# TG 18:1_18:3_18:3

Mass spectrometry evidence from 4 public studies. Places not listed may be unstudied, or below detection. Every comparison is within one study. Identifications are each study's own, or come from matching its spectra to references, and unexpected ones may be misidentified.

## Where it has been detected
shoot (Arabidopsis thaliana); 1 study
skeletal muscle (Danio rerio); 1 study
superior frontal grey matter (Homo sapiens); 1 study
superior frontal white matter (Homo sapiens); 1 study
superior parietal grey matter (Homo sapiens); 1 study
superior parietal white matter (Homo sapiens); 1 study
liver (Mus musculus); 1 study

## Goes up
upper-ground parts of 17-day-old Arabidopsis thaliana Col-0 plants grown on agar plates; heat stress (38 °C, 1 day) vs control (22 °C): 5.2-fold (n=3)